**Metabolites identified in Jin-jian dark tea (Camellia sinensis)**

Jin-jian is a Sichuan-style Chinese dark tea made from Camellia sinensis leaves that are piled, microbially fermented and pressed. Tea stored for one year was extracted and analysed by liquid chromatography with tandem mass spectrometry, and metabolites were named by matching fragment spectra to reference libraries.

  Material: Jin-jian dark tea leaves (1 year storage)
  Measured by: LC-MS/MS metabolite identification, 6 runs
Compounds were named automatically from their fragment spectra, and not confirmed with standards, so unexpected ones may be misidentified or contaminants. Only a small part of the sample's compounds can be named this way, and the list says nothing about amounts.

  4-Guanidinobutanoic acid — identified in 6 of 6 runs
  Arginine — identified in 6 of 6 runs
  Gallic acid — identified in 6 of 6 runs
  Glutamic acid — identified in 6 of 6 runs
  Glycerophosphocholine — identified in 6 of 6 runs
  Quinic acid — identified in 6 of 6 runs
  Dihydroactinidiolide — identified in 4 of 6 runs
  Guanine — identified in 3 of 6 runs
  N-Acetylglutamic acid — identified in 3 of 6 runs
  Tryptophan — identified in 3 of 6 runs
  Loliolide — identified in 2 of 6 runs
  Teadenol A — identified in 2 of 6 runs

Alongside gallic and quinic acid, the matches include the fermentation-associated catechin derivative teadenol A and the aroma lactone dihydroactinidiolide. Nitrogen-containing compounds such as arginine, 4-guanidinobutanoic acid, N-acetylglutamic acid and guanine are also present, pointing to amino acid and nucleotide metabolism in the processed leaf.